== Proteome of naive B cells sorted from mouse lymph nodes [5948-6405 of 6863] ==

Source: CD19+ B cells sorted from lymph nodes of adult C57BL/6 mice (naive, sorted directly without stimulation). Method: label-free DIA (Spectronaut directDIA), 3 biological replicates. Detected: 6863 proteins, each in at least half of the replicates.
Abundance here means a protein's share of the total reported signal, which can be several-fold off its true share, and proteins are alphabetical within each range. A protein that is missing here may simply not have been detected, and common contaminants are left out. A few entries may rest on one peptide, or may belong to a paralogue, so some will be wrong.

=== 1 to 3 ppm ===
Gene	Accession	Description
Abcg1	Q64343	ATP-binding cassette sub-family G member 1
Acbd6	Q9D061	Acyl-CoA-binding domain-containing protein 6
Acp5	Q05117	Tartrate-resistant acid phosphatase type 5
Adat2	Q6P6J0	tRNA-specific adenosine deaminase 2
Aebp2	Q9Z248	Zinc finger protein AEBP2
Aggf1	Q7TN31	Angiogenic factor with G patch and FHA domains 1
Akt3	Q9WUA6	RAC-gamma serine/threonine-protein kinase
Alkbh4	Q9D8F1	Alpha-ketoglutarate-dependent dioxygenase alkB homolog 4
Ankrd46	Q8BTZ5	Ankyrin repeat domain-containing protein 46
Antkmt	Q501J2	Adenine nucleotide translocase lysine N-methyltransferase
Aplf	Q9D842	Aprataxin and PNK-like factor
Appl2	Q8K3G9	DCC-interacting protein 13-beta
Arfip2	Q8K221	Arfaptin-2
Asxl2	Q8BZ32	Putative Polycomb group protein ASXL2
Bdp1	Q571C7	Transcription factor TFIIIB component B'' homolog
Bola3	Q8CEI1	BolA-like protein 3
Bpnt2	Q80V26	Golgi-resident adenosine 3',5'-bisphosphate 3'-phosphatase
Capn15	Q9JLG8	Calpain-15
Ccdc69	Q3TCJ8	Coiled-coil domain-containing protein 69
Ccnq	Q8QZR8	Cyclin-Q
Ccnt2	Q7TQK0	Cyclin-T2
Cct6b	Q61390	T-complex protein 1 subunit zeta-2
Cdc26	Q99JP4	Anaphase-promoting complex subunit CDC26
Cdh17	Q9R100	Cadherin-17
Cdk2ap1	O35207	Cyclin-dependent kinase 2-associated protein 1
Cdk5rap1	Q8BTW8	Mitochondrial tRNA methylthiotransferase CDK5RAP1
Cenpf	E9Q3P4	E9Q3Centromere protein F
Cenpi	Q8K1K4	Centromere protein I
Cenpq	Q9CPQ5	Centromere protein Q
Cers4	Q9D6J1	Ceramide synthase 4
Cfap298	Q8BL95	Cilia- and flagella-associated protein 298
Chchd10	Q2V056	Q2CHCH domain-containing protein
Cmc4	Q61908	Cx9C motif-containing protein 4
Cnep1r1	Q3UJ81	Nuclear envelope phosphatase-regulatory subunit 1
Cnr2	P47936	Cannabinoid receptor 2
Coa6	Q8BGD8	Cytochrome c oxidase assembly factor 6 homolog
Coq8b	Q566J8	Atypical kinase COQ8B, mitochondrial
Cox17	P56394	Cytochrome c oxidase copper chaperone
Cox7c	P17665	Cytochrome c oxidase subunit 7C, mitochondrial
Creg1	O88668	Protein CREG1
Csrp2	P97314	Cysteine and glycine-rich protein 2
Cyp39a1	Q9JKJ9	24-hydroxycholesterol 7-alpha-hydroxylase
Dmac2l	Q9CRA7	ATP synthase subunit s, mitochondrial
Dnah10	D3YYQ8	D3Dynein, axonemal, heavy chain 10
Dnajb12	Q9QYI4	DnaJ homolog subfamily B member 12
Dnajc14	Q921R4	DnaJ homolog subfamily C member 14
Dnajc16	Q80TN4	DnaJ homolog subfamily C member 16
Dpagt1	P42867	UDP-N-acetylglucosamine--dolichyl-phosphate N-acetylglucosaminephosphotransferase
Dtd2	Q8BHA3	D-aminoacyl-tRNA deacylase 2
Dusp22	Q99N11	Dual specificity protein phosphatase 22
Elmod2	Q8BGF6	ELMO domain-containing protein 2
Elovl5	Q8BHI7	Very long chain fatty acid elongase 5
Eme2	Q56A04	Structure-specific endonuclease subunit EME2
Ephb2/Epha7	P54763	Ephrin type-B receptor 2
Ercc6l	Q8BHK9	DNA excision repair protein ERCC-6-like
Esrra	O08580	Steroid hormone receptor ERR1
F13b	Q07968	Coagulation factor XIII B chain
Fam118a	Q91YN1	Protein FAM118A
Fam219b	Q14DQ1	Protein FAM219B
Fars2	Q99M01	Phenylalanine--tRNA ligase, mitochondrial
Fchsd1	Q6PFY1	F-BAR and double SH3 domains protein 1
Fdx1	P46656	Adrenodoxin, mitochondrial
Fem1aa	Q9Z2G1	Protein fem-1 homolog A-A
Fhit	O89106	Bis(5'-adenosyl)-triphosphatase
Fmnl3	Q6ZPF4	Formin-like protein 3
Foxj3	Q8BUR3	Forkhead box protein J3
Fut11	Q8BHC9	GDP-fucose protein O-fucosyltransferase 4
Galns	Q571E4	N-acetylgalactosamine-6-sulfatase
Golga1	Q9CW79	Golgin subfamily A member 1
Gpr107	Q8BUV8	Protein GPR107
Grn	P28798	Progranulin
Grpel2	O88396	GrpE protein homolog 2, mitochondrial
Gstm4	Q8R5I6	Glutathione S-transferase Mu 4
Gtpbp10	Q8K013	GTP-binding protein 10
Gtpbp6	Q3U6U5	Putative GTP-binding protein 6
Hbp1	Q8R316	HMG box-containing protein 1
Hdac5	Q9Z2V6	Histone deacetylase 5
Hivep1	Q03172	Zinc finger protein 40
Hlcs	Q920N2	Biotin--protein ligase
Ice1	E9Q286	Little elongation complex subunit 1
Ice2	Q3UZ18	Little elongation complex subunit 2
Ifi208	Q3V3Q4	Interferon-activable protein 208
Ighv2-5	A0A075B5Q3	A0A075B5Immunoglobulin heavy variable 2-5
Igkv3-7	A0A075B5N9	A0A075B5Immunoglobulin kappa variable 3-7
Impa2	Q91UZ5	Inositol monophosphatase 2
Itfg2	Q91WI7	KICSTOR complex protein ITFG2
Jarid2	Q62315	Protein Jumonji
Katna1	Q9WV86	Katanin p60 ATPase-containing subunit A1
Kbtbd7	G5E8C2	G5E8Kelch repeat and BTB (POZ) domain containing 7
Kdelr1	Q99JH8	ER lumen protein-retaining receptor 1
Kdm8	Q9CXT6	Bifunctional peptidase and arginyl-hydroxylase JMJD5
Kif16b	B1AVY7	Kinesin-like protein KIF16B
Klf2	Q60843	Krueppel-like factor 2
Klhl42	Q8BFQ9	Kelch-like protein 42
Klhl9	Q6ZPT1	Kelch-like protein 9
Kmt5b	Q3U8K7	Histone-lysine N-methyltransferase KMT5B
Leprot	O89013	Leptin receptor gene-related protein
Lrch2	Q3UMG5	Leucine-rich repeat and calponin homology domain-containing protein 2
Lsm14b	Q8CGC4	Protein LSM14 homolog B
Ly6a	P05533	Lymphocyte antigen 6A-2/6E-1
Mbnl3	Q8R003	Muscleblind-like protein 3
Med26	Q7TN02	Mediator of RNA polymerase II transcription subunit 26
Med7	Q9CZB6	Mediator of RNA polymerase II transcription subunit 7
Mettl17	Q3U2U7	Ribosome assembly protein METTL17, mitochondrial
Mkrn1	Q9QXP6	E3 ubiquitin-protein ligase makorin-1
Mlx	O08609	Max-like protein X
Mrpl57	Q9CQF8	Large ribosomal subunit protein mL63
Mt2	P02798	Metallothionein-2
Mterf3	Q8R3J4	Transcription termination factor 3, mitochondrial
Mthfd2	P18155	Bifunctional methylenetetrahydrofolate dehydrogenase/cyclohydrolase, mitochondrial
Mthfr	Q9WU20	Methylenetetrahydrofolate reductase (NADPH)
Nab1	Q61122	NGFI-A-binding protein 1
Nat9	Q3UG98	Alpha/beta-tubulin-N-acetyltransferase 9
Ncapg	E9PWG6	E9Non-SMC condensin I complex, subunit G
Nek3	Q9R0A5	Serine/threonine-protein kinase Nek3
Nenf	Q9CQ45	Neudesin
Nkapd1	E9PUQ3	E9NKAP domain containing 1
Nsd2	Q8BVE8	Histone-lysine N-methyltransferase NSD2
Oma1	Q9D8H7	Metalloendopeptidase OMA1, mitochondrial
Ormdl1	Q921I0	ORM1-like protein 1
Otulinl	Q3TVP5	Inactive ubiquitin thioesterase OTULINL
P01665	P01665	Ig kappa chain V-III region PC 7043
P01786	P01786	Ig heavy chain V region MOPC 47A
P03976	P03976	Ig kappa chain V-II region 17S29.1
Panx1	Q9JIP4	Pannexin-1
Pdcd2l	Q8C5N5	Programmed cell death protein 2-like
Pls3	Q99K51	Plastin-3
Pms2	P54279	Mismatch repair endonuclease PMS2
Polg	P54099	DNA polymerase subunit gamma-1
Ppp1r35	Q9D8C8	Protein phosphatase 1 regulatory subunit 35
Prkci	Q62074	Protein kinase C iota type
Pros1	Q08761	Vitamin K-dependent protein S
Prr5	Q812A5	Proline-rich protein 5
Ptar1	A0A494B9V8	A0A494B9Protein prenyltransferase alpha subunit repeat containing 1
Pygo2	Q3V113	Q3Pygopus 2
Pyroxd1	Q3TMV7	Pyridine nucleotide-disulfide oxidoreductase domain-containing protein 1
R3hcc1	Q8BSI6	R3H and coiled-coil domain-containing protein 1
R3hdm1	B9EHE8	B9R3hdm1 protein
Rab11fip1	Q9D620	Rab11 family-interacting protein 1
Rbfa	Q6P3B9	Putative ribosome-binding factor A, mitochondrial
Rbm4b	Q8VE92	RNA-binding protein 4B
Rc3h1	Q4VGL6	Roquin-1
Rcn3	Q8BH97	Reticulocalbin-3
Reep3	Q99KK1	Receptor expression-enhancing protein 3
Rfx3	P48381	Transcription factor RFX3
Rfx7	F8VPJ6	DNA-binding protein RFX7
Rilpl2	Q99LE1	RILP-like protein 2
Rpap2	Q8VC34	Putative RNA polymerase II subunit B1 CTD phosphatase Rpap2
Rpusd3	Q14AI6	Mitochondrial mRNA pseudouridine synthase Rpusd3
Rrm2	P11157	Ribonucleoside-diphosphate reductase subunit M2
Rufy2	Q8R4C2	RUN and FYVE domain-containing protein 2
S1pr1	O08530	Sphingosine 1-phosphate receptor 1
Samd4b	Q80XS6	Protein Smaug homolog 2
Saysd1	Q8K190	SAYSvFN domain-containing protein 1
Sbk1	Q8QZX0	Serine/threonine-protein kinase SBK1
Scai	Q8C8N2	Protein SCAI
Sdc4	O35988	Syndecan-4
Sdccag8	Q80UF4	Serologically defined colon cancer antigen 8 homolog
Senp8	Q9D2Z4	Sentrin-specific protease 8
Setd6	Q9CWY3	N-lysine methyltransferase SETD6
Sfmbt1	Q9JMD1	Scm-like with four MBT domains protein 1
Sft2d2	Q8VD57	Vesicle transport protein SFT2B
Sh2d2a	Q9QXK9	SH2 domain-containing protein 2A
Shfl	Q8CAK3	Shiftless antiviral inhibitor of ribosomal frameshifting protein homolog
Sirt5	Q8K2C6	NAD-dependent protein deacylase sirtuin-5, mitochondrial
Slbp	P97440	Histone RNA hairpin-binding protein
Slc25a30	Q9CR58	Kidney mitochondrial carrier protein 1
Slc2a3	P32037	Solute carrier family 2, facilitated glucose transporter member 3
Slc35a3	Q8R1T4	UDP-N-acetylglucosamine transporter
Slc35b1	P97858	Solute carrier family 35 member B1
Slc50a1	Q9CXK4	Sugar transporter SWEET1
Smad1	P70340	Mothers against decapentaplegic homolog 1
Smad3	Q8BUN5	Mothers against decapentaplegic homolog 3
Smdt1	Q9DB10	Essential MCU regulator, mitochondrial
Snapc1	Q8K0S9	snRNA-activating protein complex subunit 1
Snapc4	Q8BP86	snRNA-activating protein complex subunit 4
Snrnp35	Q9D384	U11/U12 small nuclear ribonucleoprotein 35 kDa protein
Spns1	Q8R0G7	Protein spinster homolog 1
Ss18	Q62280	Protein SSXT
Svil	Q8K4L3	Supervillin
Taf12	Q8VE65	Transcription initiation factor TFIID subunit 12
Taf1a	P97357	TATA box-binding protein-associated factor RNA polymerase I subunit A
Tafazzin	Q91WF0	Tafazzin
Talpid3	E9PV87	Protein TALPID3
Tatdn2	B7ZNL9	B7TatD DNase domain containing 2
Tdg	P56581	G/T mismatch-specific thymine DNA glycosylase
Tfdp1	Q08639	Transcription factor Dp-1
Tgm2	P21981	Protein-glutamine gamma-glutamyltransferase 2
Thap1	Q8CHW1	THAP domain-containing protein 1
Tifa	Q793I8	TRAF-interacting protein with FHA domain-containing protein A
Timeless	Q9R1X4	Protein timeless homolog
Tlr1	Q9EPQ1	Toll-like receptor 1
Tmcc1	Q69ZZ6	Transmembrane and coiled-coil domains protein 1
Tmco4	Q91WU4	Transmembrane and coiled-coil domain-containing protein 4
Tmed1	Q3V009	Transmembrane emp24 domain-containing protein 1
Tmem120a	Q8C1E7	Transmembrane protein 120A
Tmem163	Q8C996	Transmembrane protein 163
Tmem260	Q8BMD6	Protein O-mannosyl-transferase TMEM260
Tmem97	Q8VD00	Sigma intracellular receptor 2
Tnrc6a	Q3UHK8	Trinucleotide repeat-containing gene 6A protein
Tpcn1	Q9EQJ0	Two pore calcium channel protein 1
Tpmt	O55060	Thiopurine S-methyltransferase
Traf4	Q61382	TNF receptor-associated factor 4
Traf7	Q922B6	E3 ubiquitin-protein ligase TRAF7
Trdmt1	O55055	tRNA (cytosine(38)-C(5))-methyltransferase
Trim32	Q8CH72	E3 ubiquitin-protein ligase TRIM32
Trip13	Q3UA06	Pachytene checkpoint protein 2 homolog
Trmt44	Q9D2Q2	Probable tRNA (uracil-O(2)-)-methyltransferase
Tti2	Q8BGV4	TELO2-interacting protein 2
Txndc15	Q6P6J9	Thioredoxin domain-containing protein 15
Ube2b	P63147	Ubiquitin-conjugating enzyme E2 B
Ubl3	Q9Z2M6	Ubiquitin-like protein 3
Ubn2	Q80WC1	Ubinuclein-2
Ubxn2b	Q0KL01	UBX domain-containing protein 2B
Unkl	Q5FWH2	Putative E3 ubiquitin-protein ligase UNKL
Uqcr11	Q9CPX8	Cytochrome b-c1 complex subunit 10
Usp18	Q9WTV6	Ubl carboxyl-terminal hydrolase 18
Usp28	Q5I043	Ubiquitin carboxyl-terminal hydrolase 28
Vamp2	P63044	Vesicle-associated membrane protein 2
Wdtc1	Q80ZK9	WD and tetratricopeptide repeats protein 1
Yaf2	Q99LW6	YY1-associated factor 2
Zbtb38	F6Z595	F6Zinc finger and BTB domain containing 38
Zbtb9	Q8CDC7	Zinc finger and BTB domain-containing protein 9
Zeb1	Q64318	Zinc finger E-box-binding homeobox 1
Zfand5	O88878	AN1-type zinc finger protein 5
Zfp60	P16374	Zinc finger protein 60
Zfp646	Q6NV66	Zinc finger protein 646
Zmat1	Q3V0C1	Zinc finger matrin-type protein 1
Znhit2	Q9QY66	Zinc finger HIT domain-containing protein 2
Zscan26	Q5RJ54	Zinc finger and SCAN domain-containing protein 26

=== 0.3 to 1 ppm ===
Symbol	Accession	Protein name
Adprm	Q99KS6	Manganese-dependent ADP-ribose/CDP-alcohol diphosphatase
Aff1	O88573	AF4/FMR2 family member 1
Alg14	Q9D081	UDP-N-acetylglucosamine transferase subunit ALG14
Alkbh7	Q9D6Z0	Alpha-ketoglutarate-dependent dioxygenase alkB homolog 7, mitochondrial
Anapc10	Q8K2H6	Anaphase-promoting complex subunit 10
Ap4s1	Q9WVL1	AP-4 complex subunit sigma-1
Arel1	Q8CHG5	Apoptosis-resistant E3 ubiquitin protein ligase 1
Arhgap11a	Q80Y19	Rho GTPase-activating protein 11A
Arid5b	Q8BM75	AT-rich interactive domain-containing protein 5B
Armc5	Q5EBP3	Armadillo repeat-containing protein 5
Atf6b	O35451	Cyclic AMP-dependent transcription factor ATF-6 beta
Atg13	Q91YI1	Autophagy-related protein 13
Atp1a4	Q9WV27	Sodium/potassium-transporting ATPase subunit alpha-4
Atrip	Q8BMG1	ATR-interacting protein
Aurkaip1	Q9DCJ7	Small ribosomal subunit protein mS38
Axin1	O35625	Axin-1
Bcl2l11	O54918	Bcl-2-like protein 11
Bfar	Q8R079	Bifunctional apoptosis regulator
Bscl2	Q9Z2E9	Seipin
Btbd9	Q8C726	BTB/POZ domain-containing protein 9
Camsap2	Q8C1B1	Calmodulin-regulated spectrin-associated protein 2
Ccdc61	Q3UJV1	Centrosomal protein CCDC61
Ccdc82	Q6PG04	Coiled-coil domain-containing protein 82
Ccdc91	Q9D8L5	Coiled-coil domain-containing protein 91
Cd86	P42082	T-lymphocyte activation antigen CD86
Cebpg	P53568	CCAAT/enhancer-binding protein gamma
Cemip2	Q5FWI3	Cell surface hyaluronidase
Cenatac	Q4VA36	Centrosomal AT-AC splicing factor
Cep104	Q80V31	Centrosomal protein of 104 kDa
Cep76	Q0VEJ0	Centrosomal protein of 76 kDa
Cfb	P04186	Complement factor B
Chchd7	Q8K2Q5	Coiled-coil-helix-coiled-coil-helix domain-containing protein 7
Chfr	Q810L3	E3 ubiquitin-protein ligase CHFR
Ciao2b	Q9D187	Cytosolic iron-sulfur assembly component 2B
Clcnka	Q9WUB7	Chloride channel protein ClC-Ka
Clk1	P22518	Dual specificity protein kinase CLK1
Cln5	Q3UMW8	Bis(monoacylglycero)phosphate synthase CLN5
COA4	Q8BT51	Cytochrome c oxidase assembly factor 4 homolog, mitochondrial
Crebrf	Q8CDG5	CREB3 regulatory factor
Csnk1g1	Q8BTH8	Casein kinase I isoform gamma-1
Dclk1	Q9JLM8	Serine/threonine-protein kinase DCLK1
Ddah1	Q9CWS0	N(G),N(G)-dimethylarginine dimethylaminohydrolase 1
Ddhd2	Q80Y98	Triacylglycerol hydrolase DDHD2
Dmac1	Q9CQ00	Distal membrane-arm assembly complex protein 1
Dnajc30	P59041	DnaJ homolog subfamily C member 30, mitochondrial
Dohh	Q99LN9	Deoxyhypusine hydroxylase
Dpy30	Q99LT0	Protein dpy-30 homolog
Dus1l	Q8C2P3	tRNA-dihydrouridine(16/17) synthase [NAD(P)(+)]-like
Dus2	Q9D7B1	tRNA-dihydrouridine(20) synthase [NAD(P)+]-like
E4f1	Q8CCE9	Transcription factor E4F1
Eapp	Q5BU09	E2F-associated phosphoprotein
Edrf1	Q6GQV7	Erythroid differentiation-related factor 1
Eef2kmt	Q3UZW7	Protein-lysine N-methyltransferase EEF2KMT
Efemp1	Q8BPB5	EGF-containing fibulin-like extracellular matrix protein 1
Elac1	Q8VEB6	Zinc phosphodiesterase ELAC protein 1
Entpd6	Q3U0P5	Ectonucleoside triphosphate diphosphohydrolase 6
Erich1	E9PY43	E9Glutamate rich 1
Evi2a	P20934	Protein EVI2A
Faap100	A2ACJ2	Fanconi anemia core complex-associated protein 100
Fahd1	Q8R0F8	Oxaloacetate tautomerase FAHD1, mitochondrial
Fam120b	Q6RI63	Constitutive coactivator of peroxisome proliferator-activated receptor gamma
Fam151b	D3YUE4	Protein FAM151B
Fam193a	Q8CGI1	Protein FAM193A
Fam234a	Q8C0Z1	Protein FAM234A
Fbrs	Q8R089	Probable fibrosin-1
Fbxl6	Q9QXW0	F-box/LRR-repeat protein 6
Fbxo45	Q8K3B1	F-box/SPRY domain-containing protein 1
Gabarap	Q9DCD6	Gamma-aminobutyric acid receptor-associated protein
Gca	Q8VC88	Grancalcin
Gemin6	Q9CX53	Gem-associated protein 6
Golm1	Q91XA2	Golgi membrane protein 1
Gpr171	Q8BG55	G-protein coupled receptor 171
Gramd1a	Q8VEF1	Protein Aster-A
Gsdma	Q9EST1	Gasdermin-A
Gstcd	Q5RL51	Glutathione S-transferase C-terminal domain-containing protein
Habp4	Q9JKS5	Intracellular hyaluronan-binding protein 4
Heatr5a	Q5PRF0	HEAT repeat-containing protein 5A
Herc1	E9PZP8	E9HECT and RLD domain containing E3 ubiquitin protein ligase family member 1
Hmg20b	Q9Z104	SWI/SNF-related matrix-associated actin-dependent regulator of chromatin subfamily E member 1-related
Idua	P48441	Alpha-L-iduronidase
Ifih1	Q8R5F7	Interferon-induced helicase C domain-containing protein 1
Itpk1	Q8BYN3	Inositol-tetrakisphosphate 1-kinase
Itpkc	Q7TS72	Inositol-trisphosphate 3-kinase C
Kat14	Q8CID0	Cysteine-rich protein 2-binding protein
Kct2	Q8K201	Keratinocyte-associated transmembrane protein 2
Kdelr2	Q9CQM2	ER lumen protein-retaining receptor 2
Kdm5b	Q80Y84	Lysine-specific demethylase 5B
Kics2	Q6P1I3	KICSTOR subunit 2
Klf3	Q60980	Krueppel-like factor 3
Ksr1	Q61097	Kinase suppressor of Ras 1
Lamtor5	Q9D1L9	Ragulator complex protein LAMTOR5
Lipt1	Q8VCM4	Lipoyl amidotransferase LIPT1, mitochondrial
Lrrc8d	Q8BGR2	Volume-regulated anion channel subunit LRRC8D
Ltf	P08071	Lactotransferrin
Lysmd3	Q99LE3	LysM and putative peptidoglycan-binding domain-containing protein 3
Lyz1	P17897	Lysozyme C-1
Macir	Q8VEB3	Macrophage immunometabolism regulator
Mafg	O54790	Transcription factor MafG
Mapk8ip3	Q9ESN9	C-Jun-amino-terminal kinase-interacting protein 3
Mindy3	Q9CV28	Ubiquitin carboxyl-terminal hydrolase MINDY-3
Mink1	Q9JM52	Misshapen-like kinase 1
Mob3c	Q8BJG4	MOB kinase activator 3C
Mocs1	Q5RKZ7	Molybdenum cofactor biosynthesis protein 1
Mppe1	Q80XL7	Metallophosphoesterase 1
Mrm3	Q5ND52	rRNA methyltransferase 3, mitochondrial
Mrpl42	Q9CPV3	Large ribosomal subunit protein mL42
Mrs2	Q5NCE8	Magnesium transporter MRS2 homolog, mitochondrial
Msmo1	Q9CRA4	Methylsterol monooxygenase 1
Mtrr	Q8C1A3	Methionine synthase reductase
Mul1	Q8VCM5	Mitochondrial ubiquitin ligase activator of NFKB 1
Myh2	G3UW82	Myosin-2
Mynn	Q99MD8	Myoneurin
N4bp2l2	Q8JZS6	NEDD4-binding protein 2-like 2
Naa11	Q3UX61	N-alpha-acetyltransferase 11
Naa38	Q9D2U5	N-alpha-acetyltransferase 38, NatC auxiliary subunit
Naaa	Q9D7V9	N-acylethanolamine-hydrolyzing acid amidase
Ndst1	Q3UHN9	Bifunctional heparan sulfate N-deacetylase/N-sulfotransferase 1
Ndufv3	Q8BK30	NADH dehydrogenase [ubiquinone] flavoprotein 3, mitochondrial
Nectin1	Q9JKF6	Nectin-1
Nhlrc3	Q8CCH2	NHL repeat-containing protein 3
Niban3	D3YZB0	D3Niban apoptosis regulator 3
Notch2	O35516	Neurogenic locus notch homolog protein 2
Nthl1	O35980	Endonuclease III-like protein 1
Nuak2	Q8BZN4	NUAK family SNF1-like kinase 2
Nudt13	Q8JZU0	NAD(P)H pyrophosphatase NUDT13, mitochondrial
Nudt7	Q99P30	Peroxisomal coenzyme A diphosphatase NUDT7
Oasl2	Q9Z2F2	2'-5'-oligoadenylate synthase-like protein 2
Ormdl3	Q9CPZ6	ORM1-like protein 3
Otud1	Q9CUB6	OTU domain-containing protein 1
P01643	P01643	Ig kappa chain V-V region MOPC 173
P01806	P01806	Ig heavy chain V region 441
P18524	P18524	Ig heavy chain V region RF
Parpbp	Q6IRT3	PCNA-interacting partner
Pcnx3	Q8VI59	Pecanex-like protein 3
Peds1	Q99LQ7	Plasmanylethanolamine desaturase 1
Pex13	Q9D0K1	Peroxisomal membrane protein PEX13
Pex7	P97865	Peroxisomal targeting signal 2 receptor
Pfn2	Q9JJV2	Profilin-2
Pip4p2	Q9CZX7	Type 2 phosphatidylinositol 4,5-bisphosphate 4-phosphatase
Poc1a	Q8JZX3	POC1 centriolar protein homolog A
Ppm1e	Q80TL0	Protein phosphatase 1E
Prdm15	E9Q8T2	PR domain zinc finger protein 15
Prickle2	Q80Y24	Prickle-like protein 2
Prkra	Q9WTX2	Interferon-inducible double-stranded RNA-dependent protein kinase activator A
Pxmp4	Q9JJW0	Peroxisomal membrane protein 4
Q8C708	Q8C708	Transmembrane protein C16orf54 homolog
Q8VCE4	Q8VCE4	Uncharacterized protein C9orf40 homolog
Qsox2	Q3TMX7	Sulfhydryl oxidase 2
Rab11a	P62492	Ras-related protein Rab-11A
Rab28	Q99KL7	Ras-related protein Rab-28
Rab31	Q921E2	Ras-related protein Rab-31
Ralbp1	Q62172	RalA-binding protein 1
Rara	P11416	Retinoic acid receptor alpha
Rbpms	Q9WVB0	RNA-binding protein with multiple splicing
Rest	Q8VIG1	RE1-silencing transcription factor
Rexo1	Q7TT28	RNA exonuclease 1 homolog
Rlf	A2A7F4	A2A7Rearranged L-myc fusion sequence
Rmi1	Q9D4G9	RecQ-mediated genome instability protein 1
Rnase6	Q9D244	Ribonuclease K6
Rnf13	O54965	E3 ubiquitin-protein ligase RNF13
Rnf146	Q9CZW6	E3 ubiquitin-protein ligase RNF146
Rnf216	P58283	E3 ubiquitin-protein ligase RNF216
Rnf34	Q99KR6	E3 ubiquitin-protein ligase RNF34
Rspry1	Q8BVR6	RING finger and SPRY domain-containing protein 1
Sclt1	G5E861	Sodium channel and clathrin linker 1
Sec22a	Q8BH47	Vesicle-trafficking protein SEC22a
Secisbp2l	Q6A098	Selenocysteine insertion sequence-binding protein 2-like
Selenok	Q9JLJ1	Selenoprotein K
Selenow	P63300	Selenoprotein W
Sft2d1	Q5SSN7	Vesicle transport protein SFT2A
Sft2d3	Q9CSV6	Vesicle transport protein SFT2C
Sh3bp5	Q9Z131	SH3 domain-binding protein 5
Sidt1	Q6AXF6	SID1 transmembrane family member 1
Sil1	Q9EPK6	Nucleotide exchange factor SIL1
Sla	Q60898	Src-like-adapter
Slc16a1	P53986	Monocarboxylate transporter 1
Slc2a6	Q3UDF0	Solute carrier family 2, facilitated glucose transporter member 6
Slc30a1	Q60738	Proton-coupled zinc antiporter SLC30A1
Slc31a1	Q8K211	High affinity copper uptake protein 1
Slc33a1	Q99J27	Acetyl-coenzyme A transporter 1
Slc35b4	Q8CIA5	Nucleotide sugar transporter SLC35B4
Slc38a10	Q5I012	Solute carrier family 38 member 10
Slc44a1	Q6X893	Choline transporter-like protein 1
Slfn1	Q9Z0I7	Schlafen family member 1
Slx4	Q6P1D7	Structure-specific endonuclease subunit SLX4
Snrk	Q8VDU5	SNF-related serine/threonine-protein kinase
Spib	O35906	Transcription factor Spi-B
Sys1	Q78S06	Protein SYS1 homolog
Taf13	P61216	Transcription initiation factor TFIID subunit 13
Tbc1d7	Q9D0K0	TBC1 domain family member 7
Tcf12	Q61286	Transcription factor 12
Tcf4	Q60722	Transcription factor 4
Tepsin	Q3U3N6	AP-4 complex accessory subunit Tepsin
Tfe3	Q64092	Transcription factor E3
Tfpt	Q3U1J1	TCF3 fusion partner homolog
Tktl1	Q99MX0	Transketolase-like protein 1
Tmed3	Q78IS1	Transmembrane emp24 domain-containing protein 3
Tmem39b	Q810L4	Transmembrane protein 39B
Tmem70	Q921N7	Transmembrane protein 70, mitochondrial
Tmod2	Q9JKK7	Tropomodulin-2
Tnrc6c	Q3UHC0	Trinucleotide repeat-containing gene 6C protein
Tor1aip2	Q8BYU6	Torsin-1A-interacting protein 2
Trim11	Q99PQ2	E3 ubiquitin-protein ligase TRIM11
Trim35	Q8C006	E3 ubiquitin-protein ligase TRIM35
Tubb2b	Q9CWF2	Tubulin beta-2B chain
Txndc16	Q7TN22	Thioredoxin domain-containing protein 16
Txnl4b	Q8BUH1	Thioredoxin-like protein 4B
Uba52	P62984	Ubiquitin-ribosomal protein eL40 fusion protein
Ube2j2	Q6P073	Ubiquitin-conjugating enzyme E2 J2
Uqcc5	Q8C1Q6	Ubiquinol-cytochrome c reductase complex assembly factor 5
Usp33	Q8R5K2	Ubiquitin carboxyl-terminal hydrolase 33
Uxt	Q9WTZ0	Protein UXT
Vamp5	Q9Z2P8	Vesicle-associated membrane protein 5
Vhl	P40338	von Hippel-Lindau disease tumor suppressor
Vps37c	Q8R105	Vacuolar protein sorting-associated protein 37C
Wdr47	Q8CGF6	WD repeat-containing protein 47
Xylt1	Q811B1	Xylosyltransferase 1
Yju2b	Q9D516	Probable splicing factor YJU2B
Zbtb17	Q60821	Zinc finger and BTB domain-containing protein 17
Zbtb44	Q8R0A2	Zinc finger and BTB domain-containing protein 44
Zdhhc18	Q5Y5T2	Palmitoyltransferase ZDHHC18
Zdhhc3	Q8R173	Palmitoyltransferase ZDHHC3
Zfp36l2	P23949	mRNA decay activator protein ZFP36L2
Zkscan3	Q91VW9	Zinc finger protein with KRAB and SCAN domains 3
Zmym1	A2A7T8	A2A7Zinc finger, MYM domain containing 1
Znf335	A2A5K6	Zinc finger protein 335
Znf513	Q6PD29	Zinc finger protein 513
Znrf2	Q71FD5	E3 ubiquitin-protein ligase ZNRF2